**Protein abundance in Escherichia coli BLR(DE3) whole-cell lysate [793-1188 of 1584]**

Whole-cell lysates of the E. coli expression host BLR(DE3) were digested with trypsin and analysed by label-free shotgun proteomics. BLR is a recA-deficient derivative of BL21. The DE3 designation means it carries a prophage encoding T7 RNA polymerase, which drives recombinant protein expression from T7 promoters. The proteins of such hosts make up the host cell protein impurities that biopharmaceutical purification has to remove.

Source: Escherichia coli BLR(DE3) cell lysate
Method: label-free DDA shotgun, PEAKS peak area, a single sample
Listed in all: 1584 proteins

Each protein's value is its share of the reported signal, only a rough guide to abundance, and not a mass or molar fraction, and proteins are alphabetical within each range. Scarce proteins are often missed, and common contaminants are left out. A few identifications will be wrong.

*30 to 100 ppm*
putative acryloyl-CoA reductase (acuI); adenosine deaminase (add); alanine racemase biosynthetic PLP-binding (alr); L-arabinose transporter subunit (araF); aerobic respiration control sensor histidine protein kinase (arcB); transcriptional regulator for arginine transport and DNA replication genes (argP); 3-dehydroquinate dehydratase (aroD); succinylornithine transaminase PLP-dependent (astC); BamABCDE complex OM biogenesis lipoprotein (bamD); 6-phospho-beta-glucosidase A (bglA); Bor protein precursor (borD); cob(I)yrinic acid a c-diamide adenosyltransferase (btuR); chromate reductase Class I flavoprotein (chrR); ATP-dependent Clp protease ATP-binding subunit ClpA (clpA); copper-exporting P-type ATPase A (copA); hypothetical protein (CP020368.1_prot_ARH97711.1_1930); catabolite repressor/activator (cra); putative periplasmic protein (creA); D-alanine/D-serine/glycine transporter (cycA); cytochrome bd-I ubiquinol oxidase subunit 2 (cydB); D-alanyl-D-alanine carboxypeptidase (penicillin-binding protein 6a) (dacC); diaminopimelate epimerase (dapF); ATP-dependent RNA helicase specific for 23S rRNA (dbpA); thymidine phosphorylase (deoA); 2-deoxyribose-5-phosphate aldolase NAD(P)-linked (deoC); fused 4'-phosphopantothenoylcysteine decarboxylase/phosphopantothenoylcysteine synthetase (dfp).
dihydroxyacetone kinase subunit DhaM (dhaM); molecular chaperone DnaJ (dnaJ); DNA polymerase III subunit gamma/tau (dnaX); Elongation Factor P Lys34 lysyltransferase (epmA); hexuronate regulon transcriptional repressor (exuR); 2 4-dienoyl-CoA reductase NADH and FMN-linked (fadH); putative thymol sensitivity protein CopG family putative transcriptional regulator (fdhE); formate dehydrogenase-O Fe-S subunit (fdoG); peptidylprolyl isomerase (fkpB); 7 8-dihydropteroate synthase (folP); ferredoxin-NADP reductase (fpr); fused fructose-specific PTS enzymes: IIBcomponent/IIC components (fruA); 4-aminobutyrate aminotransferase PLP-dependent (gabT); galactose-inducible d-galactose regulon transcriptional repressor (galR); glutamine transport ATP-binding protein GlnQ (glnQ); thiosulfate:cyanide sulfurtransferase (rhodanese) (glpE); fructose 1 6-bisphosphatase II (glpX); guanylate kinase (gmk); phosphoglycolate phosphatase (gph); guanosine pentaphosphatase/exopolyphosphatase (gpp); L-glyceraldehyde 3-phosphate reductase (gpr); 7-alpha-hydroxysteroid dehydrogenase NAD-dependent (hdhA); hydroxymethylbilane synthase (hemC); putative uroporphyrinogen III methyltransferase (hemX); 1-(5-phosphoribosyl)-5- (hisA); phosphoribosyl-AMP cyclohydrolase and phosphoribosyl-ATP pyrophosphatase (hisI).
HscA co-chaperone J domain-containing protein Hsc56 (hscB); isoaspartyl dipeptidase (iadA); leader peptidase (signal peptidase I) (lepB); OM lipoprotein stimulator of MrcA transpeptidase (lpoA); OM lipoprotein stimulator of MrcB transpeptidase (lpoB); periplasmic LPS-binding protein (lptA); LPS-assembly protein LptD (lptD); lipid-A-disaccharide synthase (lpxB); 1 4-dihydroxy-2-naphthoyl-CoA hydrolase (menI); transcriptional repressor S-adenosylmethionine-binding (metJ); methionine import ATP-binding protein MetN (metN); fused methyl-galactoside transporter subunits of ABC superfamily: ATP-binding components (mglA); methylglyoxal synthase (mgsA); septum site-determining protein MinC (minC); scaffolding protein for murein synthesizing machinery (mipA); molybdopterin adenylyltransferase (mog); UDP-N-acetylmuramate:L-alanyl-gamma-D-glutamyl-meso-diaminopimelate ligase (mpl); penicillin-binding protein 1B (mrcB); mannitol-1-phosphate dehydrogenase NAD-dependent (mtlD); undecaprenyldiphospho-muramoylpentapeptide beta-N- acetylglucosaminyltransferase (murG); methyl-directed mismatch repair protein (mutS); nicotinate-nucleotide pyrophosphorylase (nadC); glucosamine-6-phosphate deaminase (nagB); PTS N-acetyl glucosamine transporter subunit IIABC (nagE); nitroreductase A NADPH-dependent FMN-dependent (nfsA); activator of AmiC murein hydrolase activity lipoprotein (nlpD).
nitric oxide-sensitive repressor for NO regulon (nsrR); NADH:ubiquinone oxidoreductase chain I (nuoI); membrane glycosyltransferase (opgH); oligoribonuclease (orn); osmotically-inducible lipoprotein (osmE); oxidative and nitrosative stress transcriptional regulator (oxyR); polynucleotide adenylyltransferase PcnB (pcnB); 4-hydroxythreonine-4-phosphate dehydrogenase (pdxA); pyridoxine/pyridoxamine 5'-phosphate oxidase (pdxH); pyruvate formate lyase-activating protein (pflA); pyruvate:ferredoxin (flavodoxin) oxidoreductase (pfo); periplasmic inhibitor of g-type lysozyme (pliG); glycerol-3-phosphate O-acyltransferase (plsB); Fe3+/spermidine/putrescine ABC transporter ATP-binding protein (potA); proline/glycine betaine transporter (proP); phosphatidylserine synthase (CDP-diacylglycerol-serine O-phosphatidyltransferase) (pssA); peptidyl-tRNA hydrolase (pth); PTS glucose EIICB component (ptsG); 4-aminobutyrate aminotransferase PLP-dependent (puuE); UMP kinase (pyrH); 6-pyruvoyl tetrahydrobiopterin synthase (PTPS) (queD); recombination protein RecR (recR); (p)ppGpp synthetase I/GTP pyrophosphokinase (relA); dTDP-4-dehydrorhamnose reductase subunit NAD(P)-binding of dTDP-L-rhamnose synthase (rfbD); GTP cyclohydrolase II (ribA); bifunctional diaminohydroxyphosphoribosylaminopyrimidine deaminase/5-amino-6-(5-phosphoribosylamino)uracil reductase (ribD).
ribosomal protein S12 methylthiotransferase RimO (rimO); 23S rRNA m(2)G1835 methyltransferase SAM-dependent (rlmG); rare lipoprotein A (rlpA); ribonuclease D (rnd); right oriC-binding transcriptional activator AraC family (rob); 50S ribosomal protein L16 arginine hydroxylase (roxA); 50S ribosomal protein L32 (rpmF); anti-sigma factor (rseA); 16S rRNA m(7)G527 methyltransferase SAM-dependent (rsmG); ATP-dependent DNA helicase component of RuvABC resolvasome (ruvB); trans-translation protein (smpB); periplasmic ATP-independent protein refolding chaperone stress-induced (spy); stationary-phase-induced ribosome-associated protein (sra); arylesterase (tesA); phosphomethylpyrimidine synthase (thiC); homoserine kinase (thrB); tRNA m(5)U54 methyltransferase SAM-dependent (trmA); tRNA m(7)G46 methyltransferase SAM-dependent (trmI); tRNA pseudouridine(38-40) synthase (truA); tRNA(Glu) pseudouridine(13) synthase (truD); 3-octaprenyl-4-hydroxybenzoate decarboxylase (ubiD); bifunctional demethylmenaquinone methyltransferase/2-methoxy-6-polyprenyl-1 4-benzoquinol methylase (ubiE); uridine/cytidine kinase (udk); UDP-N-acetyl-D-mannosaminuronic acid dehydrogenase (wecC); TDP-4-oxo-6-deoxy-D-glucose transaminase (wecE); peroxide stress protein YaaA (yaaA).
multidrug ABC transporter ATP-binding protein (yadG); DUF188 domain-containing protein (yaiI); co-chaperone YbbN (ybbN); magnesium and cobalt efflux protein (ybeX); peroxide and acid resistance protein UPF0434 family (ycaR); putative peptidase (ycbZ); alkaline phosphatase (ycdX); putative uncharacterized protein YciN (yciN); putative RNA binding protein (yciO); cold shock protein function unknown (ydfK); putative uncharacterized protein YebY (yebY); spermidine nucleoid-associated protein (yejK); putative uncharacterized protein YejL (yejL); sugar phosphatase YfbT (yfbT); putative NUDIX hydrolase (yfcD); putative oxidoreductase (yfgD); putative uncharacterized protein YfiH (yfiH); oxidative stress defense protein (yggE); putative S-transferase (yghU); putative uncharacterized protein YgiM (ygiM); quinol monooxygenase (ygiN); adaptor protein RapZ for GlmZ/GlmY sRNA decay (yhbJ); ribosome-associated DUF2810 family protein (yibL); pyridoxal phosphate phosphatase (yigL); putative uncharacterized protein YihD (yihD); DeoR family putative transcriptional regulator (yihX).
putative transcriptional regulator (yjdC); putative uncharacterized protein YjeI (yjeI); cold shock protein (ynaE); putative reactive intermediate deaminase (yoaB); putative Holliday junction resolvase (yqgF); putative carboxymethylenebutenolidase (ysgA); GGCT-like protein (ytfP); phosphatase (ytjC).

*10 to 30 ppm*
transcriptional repressor of the aga regulon (agaR); glutamate--pyruvate aminotransferase AlaA (alaA); valine-pyruvate aminotransferase 3 (alaC); (S)-ureidoglycine aminohydrolase (allE); transcriptional regulator (allR); N-acetylmuramoyl-l-alanine amidase I (amiA); ampicillin resistance inner membrane protein AmpE (ampE); anhydro-N-acetylmuramic acid kinase (anmK); cytoplasmic L-asparaginase 1 (ansA); acid phosphatase/phosphotransferase class B non-specific (aphA); 3-deoxy-D-arabino-heptulosonate-7-phosphate synthase tryptophan repressible (aroH); shikimate kinase (aroL).
putative outer membrane protein assembly factor (asmA); valine-pyruvate aminotransferase 1 (avtA); FMN-dependent NADH-azoreductase (azoR); response regulator in two-component regulatory system with BaeS (baeR); periplasmic metalloprotease and chaperone for OM protein maintenance and assembly (bepA); blue light- and temperature-regulated antirepressor BluF (bluF); protein BolA (bolA); cytidine/deoxycytidine deaminase (cdd); N N'-diacetylchitobiose-specific enzyme IIB component of PTS (chbB); cytidylate kinase (cmk); carboxy-S-adenosyl-L-methionine synthase CmoA (cmoA); tRNA 5-methoxyuridine(34)/uridine 5-oxyacetic acid(34) synthase CmoB (cmoB).
pantothenate kinase (coaA); magnesium/nickel/cobalt transporter (corA); repressor protein C2 (CP020368.1_prot_ARH96503.1_722); hypothetical protein (CP020368.1_prot_ARH96597.1_816); hypothetical protein (CP020368.1_prot_ARH97548.1_1767); hypothetical protein (CP020368.1_prot_ARH97710.1_1929); IS600 orf-like protein (CP020368.1_prot_ARH98839.1_3058); hypothetical protein (CP020368.1_prot_ARH99468.1_3687); CsdA-binding activator (csdE); multicopper oxidase (cueO); curcumin/dihydrocurcumin reductase NADPH-dependent (curA); copper/silver efflux system membrane component (cusA).
copper/silver efflux system outer membrane component (cusC); iron-dependent inhibitor of iron-sulfur cluster formation (cyaY); D-alanyl-D-alanine carboxypeptidase (dacB); C4-dicarboxylic acid orotate and citrate transporter (dctA); diacylglycerol kinase (dgkA); dihydroxyacetone kinase subunit DhaL (dhaL); DnaA initiator-associating factor for replication initiation (diaA); 2 5-diketo-D-gluconate reductase A (dkgA); replicative DNA helicase (dnaB); dipeptide/heme transporter (dppD); dipeptide transporter (dppF); tRNA-dihydrouridine synthase A (dusA).
isochorismatase (entB); murein hydrolase activator EnvC (envC); D-erythrose 4-phosphate dehydrogenase (epd); long-chain fatty acid outer membrane transporter (fadL); fatty acid metabolism transcriptional regulator FadR (fadR); anti-sigma factor for FliA (sigma 28) (flgM); 2-amino-4-hydroxy-6-hydroxymethyldihydropteridine diphosphokinase (folK); fructoselysine-6-P-deglycase (frlB); putative ABC superfamily transporter ATP-binding subunit (ftsE); peptidoglycan synthase FtsI (ftsI); septal ring component that protects the divisome from stress (ftsP); tartronate semialdehyde reductase (garR).
glycogen phosphorylase (glgP); hydroxyacylglutathione hydrolase (gloB); DNA-binding transcriptional repressor GlpR (glpR); glutamate transporter (gltS); D D-heptose 1 7-bisphosphate phosphatase (gmhB); inosine/guanosine kinase (gsk); glutathionylspermidine amidase and glutathionylspermidine synthetase (gss); lysogenization protein HflD (hflD); modulator of gene expression (hha); 5-carboxymethyl-2-hydroxymuconate semialdehyde dehydrogenase (hpcC); acid stress protein (ibaG); acetolactate synthase 3 small subunit (ilvH).
anti-adapter protein IraP (iraP); Iron binding protein associated with IscS (iscX); farnesyl-diphosphate synthase (ispA); octaprenyl diphosphate synthase (ispB); 4-diphosphocytidyl-2C-methyl-D-erythritol synthase (ispD); undecaprenyl pyrophosphate synthase (ispU); 3-deoxy-D-manno-octulosonate 8-phosphate phosphatase (kdsC); D-arabinose 5-phosphate isomerase (kdsD); murein tetrapeptide carboxypeptidase (ldcA); L-lactate dehydrogenase FMN-linked (lldD); lipoprotein localization factor (lolB); outer membrane-specific lipoprotein transporter subunit (lolD).
LPS assembly lipoprotein LptE (lptE); lipopolysaccharide export ABC permease of the LptBFGC export complex (lptF); lpxC; lipid A 1-diphosphate synthase (lpxT); NADPH quinone reductase (mdaB); alpha-galactosidase NAD(P)-binding (melA); O-succinylbenzoyl-CoA synthase (menC); isochorismate synthase 2 (menF); murein DD-endopeptidase (mepA); cystathionine gamma-synthase PLP-dependent (metB); cystathionine beta-lyase PLP-dependent (metC); FMN-binding protein MioC (mioC).
ABC transporter maintaining OM lipid asymmetry cytoplasmic STAS component (mlaB); ABC transporter maintaining OM lipid asymmetry inner membrane permease protein (mlaE); membrane-bound lytic murein transglycosylase A (mltA); tRNA U34 5-methylaminomethyl-2-thiouridine modification GTPase (mnmE); Mn(2+)-responsive manganese regulon transcriptional regulator (mntR); murein tripeptide (L-ala-gamma-D-glutamyl-meso-DAP) transporter subunit (mppA); cell wall structural complex MreBCD transmembranecomponent MreC (mreC); mechanosensitive channel protein small conductance (mscS); UDP-N-acetylenolpyruvoylglucosamine reductase FAD-binding (murB); quinolinate synthase subunit A (nadA); quinolinate synthase L-aspartate oxidase (B protein) subunit (nadB); nicotinate-nicotinamide nucleotide adenylyltransferase (nadD).
N-acetylglucosamine-inducible nag divergent operon transcriptional repressor (nagC); transcriptional repressor of the nan operon induced by sialic acid (nanR); response regulator in two-component regulatory system with NarQ or NarX (narP); cytoplasmic membrane lipoprotein-28 (nlpA); DNA glycosylase and apyrimidinic (AP) lyase (endonuclease III) (nth); adenosine nucleotide hydrolase (nudE); ADP-ribose pyrophosphatase (nudF); bifunctional thiamine pyrimidine pyrophosphate hydrolase and thiamine pyrophosphate hydrolase (nudJ); peroxiredoxin OsmC (osmC); pyruvate dehydrogenase complex repressor (pdhR); pyridoxal-pyridoxamine kinase/hydroxymethylpyrimidine kinase (pdxK); (alpha)-aspartyl dipeptidase (pepE).
peptidase T (pepT); polyphosphate kinase component of RNA degradosome (ppk); exopolyphosphatase (ppx); methyltransferase for 50S ribosomal subunit protein L11 (prmA); glycine/betaine ABC transporter permease (proW); PEP-protein phosphotransferase enzyme I (ptsP); trifunctional transcriptional regulator/proline dehydrogenase/L-glutamate gamma-semialdehyde dehydrogenase (putA); orotate phosphoribosyltransferase (pyrE); aspartate carbamoyltransferase regulatory subunit (pyrI); quinone oxidoreductase NADPH-dependent (qorA); 7-carboxy-7-deazaguanine synthase (queE); 7-cyano-7-deazaguanine reductase (NADPH-dependent) (queF).
replication-associated recombination protein A (rarA); Rcs stress response system protein RcsF (rcsF); recombination-associated protein RdgC (rdgC); exonuclease V (RecBCD complex) beta subunit (recB); ssDNA exonuclease 5' --> 3'-specific (recJ); dTDP-glucose 4 6-dehydratase (rffG); 3 4-dihydroxy-2-butanone-4-phosphate synthase (ribB); bifunctional riboflavin kinase/FMN adenylyltransferase (ribF); pyrimidine-specific ribonucleoside hydrolase RihA (rihA); 23S rRNA m(1)G745 methyltransferase SAM-dependent (rlmA); 23S rRNA (pseudouridine(1915)-N(3))-methyltransferase RlmH (rlmH); 23S rRNA C2498 2'-O-ribose methyltransferase SAM-dependent (rlmM).
23S rRNA pseudouridine(2604) synthase (rluF); modulator of Rho-dependent transcription termination (rof); RNA polymerase sigma 54 (sigma N) factor (rpoN); stationary phase protein binds sigma 70 RNA polymerase subunit (rsd); zinc metalloprotease RseP (rseP); succinate semialdehyde dehydrogenase NAD(P)+-dependent (sad); selenocysteinyl-tRNA-specific translation factor (selB); 3-phosphoserine phosphatase (serB); putative DNA endonuclease (smrB); inner membrane protein S49 peptidase family protein (sohB); rhodanase-like enzyme sulfur transfer from thiosulfate (sseB); DNA binding protein nucleoid-associated (stpA).
sec-independent translocase (tatB); tellurite selenium methyltransferase SAM-dependent (tehB); thiamine-binding periplasmic protein (thiB); transketolase 2 thiamine triphosphate-binding (tktB); membrane spanning protein in TolA-TolQ-TolR complex (tolR); trehalose-6-P hydrolase (treC); tRNA m(1)G37 methyltransferase SAM-dependent (trmD); tRNA mG18-2'-O-methyltransferase SAM-dependent (trmH); thioredoxin 2 (trxC); tRNA (adenosine(37)-N6)-threonylcarbamoyltransferase complex dimerization subunit type 1 TsaB (tsaB); tRNA(ANN) t(6)A37 threonylcarbamoyladenosine modification protein (tsaD); tRNA(ANN) t(6)A37 threonylcarbamoyladenosine modification protein (tsaE).
aromatic amino acid biosynthesis and transport regulon transcriptional regulator (tyrR); furfural resistance protein putative short-chainoxidoreductase (ucpA); broad specificity 5'(3')-nucleotidase and polyphosphatase (umpG); universal stress protein D (uspD); ATPase and DNA damage recognition protein of nucleotide excision repair excinuclease UvrABC (uvrA); DNA-dependent ATPase I and helicase II (uvrD); D-mannonate oxidoreductase NAD-dependent (uxuB); glucosyltransferase I (waaG); glycosyltransferase WbbC (wbbC); wbbD; Entobacterial Common Antigen (ECA) polysaccharidechain length modulation protein (wzzE); D-xylose transporter subunit (xylF).
HNH endonuclease (yajD); oxidative-stress-resistance chaperone (yajL); Cys-tRNA(Pro)/Cys-tRNA(Cys) deacylase (ybaK); short-chain dehydrogenase/reductase (ybbO); putative uncharacterized protein YbeL (ybeL); acyl-CoA esterase (ybfF); putative allophanate hydrolase subunit 2 (ybgK); 5-amino-6-(5-phospho-D-ribitylamino)uracil phosphatase (ybjI); putative uncharacterized protein YbjX (ybjX); putative rhodanese-related sulfurtransferase (yceA); putative uncharacterized protein YcgL (ycgL); initiation factor function partial mimic SUI1 family (yciH).
putative uncharacterized protein YciI (yciI); putative uncharacterized protein YciS (yciS); L-Ala-D/L-Glu epimerase (ycjG); putative DNA-binding transcriptional regulator (ydcI); putative uncharacterized protein YdcL (ydcL); putative peptidase (ydcP); putative oxidoreductase (ydhF); putative monooxygenase (ydhR); putative uncharacterized protein YebE (yebE); putative uncharacterized protein YeeN (yeeN); putative uncharacterized protein YehS (yehS); S-formylglutathione hydrolase (yeiG).
inactive PncC family protein (yfaY); phosphodiesterase activity on bis-pNPP (yfcE); putative ArsC family reductase (yffB); putative uncharacterized protein YgfB (ygfB); putative uncharacterized protein YggN (yggN); putative uncharacterized protein YggU (yggU); putative luciferase-like monooxygenase (yhbW); putative PAS domain-containing DNA-binding transcriptional regulator (yheO); quercetinase activity in vitro (yhhW); multicopy suppressor of bamB (yiaD); putative inner membrane-anchored periplasmic AsmA family protein (yicH); phosphoenolpyruvate and 6-phosphogluconate phosphatase (yieH).
putative transcriptional regulator (yieP); 5-amino-6-(5-phospho-D-ribitylamino)uracil phosphatase (yigB); putative uncharacterized protein YigI (yigI); 6-N-hydroxylaminopurine resistance protein (yiiM); putative uncharacterized protein YjaG (yjaG); Sel1 family TPR-like repeat protein (yjcO); putative acetyltransferase (yjgM); molybdopterin synthase sulfurtransferase (ynjE); putative neutral zinc metallopeptidase (ypfJ); fructose-1-P and 6-phosphogluconate phosphatase (yqaB); putative siderophore interacting protein (yqjH); GMP/IMP nucleotidase (yrfG).
putative uncharacterized protein YtfL (ytfL); FtsZ stabilizer (zapA); FtsZ stabilizer (zipA); transcriptional repressor Zn(II)-binding (zur).